Drosophila melanogaster Hacd2 – Very-long-chain (3R)-3-hydroxyacyl-CoA dehydratase

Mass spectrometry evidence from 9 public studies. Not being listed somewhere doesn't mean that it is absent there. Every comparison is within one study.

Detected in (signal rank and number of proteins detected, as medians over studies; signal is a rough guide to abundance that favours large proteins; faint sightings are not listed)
head	#2400 of 5100 (2 studies, 1800 to 3100)
prepupa	#4100 of 6900 (1 study)
testis	#3700 of 5700 (1 study)

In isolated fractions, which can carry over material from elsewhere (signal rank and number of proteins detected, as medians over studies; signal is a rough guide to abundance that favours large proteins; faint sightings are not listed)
Kc167 cells, nucleus	#290 of 3600 (1 study)

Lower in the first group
P. entomophila infection (16 h) vs uninfected — dissected guts of adult male Drosophila melanogaster — 2.4x (n=5)
P. entomophila infection (16 h) vs uninfected — dissected guts of adult female Drosophila melanogaster — 1.6x (n=5)
POLγ exonuclease-deficient mtDNA mutator vs tamas wild-type control — whole third instar Drosophila melanogaster larvae — 1.6x (n=4)

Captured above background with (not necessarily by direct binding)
detour:GFP pull-down vs GFP alone — anti-GFP pull-downs from Drosophila S2 cells vs anti-GFP pull-downs from Drosophila S2 cells expressing GFP — quantified only in detour:GFP (n=3)

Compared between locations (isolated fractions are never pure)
jump muscle vs flight muscle — Drosophila melanogaster — 1.6x higher (n=2)